Title: C16H5orf51 – Chromosome 16 C5orf51 homolog, Sus scrofa

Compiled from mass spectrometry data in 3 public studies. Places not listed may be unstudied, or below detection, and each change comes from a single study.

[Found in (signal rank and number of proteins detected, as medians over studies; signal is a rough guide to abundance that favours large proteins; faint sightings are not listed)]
endometrium  rank 1500 of 5100 (1 study)
liver  rank 3300 of 5600 (1 study)
lung  rank 3200 of 4600 (1 study)